**Slc9a3r2 Na(+)/H(+) exchange regulatory cofactor NHE-RF, Rattus norvegicus**

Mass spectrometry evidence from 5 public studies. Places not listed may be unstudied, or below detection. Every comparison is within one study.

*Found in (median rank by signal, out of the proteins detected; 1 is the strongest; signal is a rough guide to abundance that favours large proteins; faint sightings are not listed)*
* left ventricle — #1000 of 5400 (1 study)
* right ventricle — #1100 of 5300 (1 study)
* right atrium — #1300 of 5700 (1 study)
* left atrium — #1300 of 5600 (1 study)
* neurointermediate lobe of pituitary — #2000 of 7400 (2 studies, 1700 to 2300)
* R28 cells — #1800 of 4200 (1 study)

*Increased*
* Tbx18 transduction vs GFP transduction, in neonatal rat ventricular myocytes in culture: 1.3x (n=5)

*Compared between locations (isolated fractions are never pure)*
* left atrium vs left ventricle, in heart tissue of rats: 1.6x lower (n=3)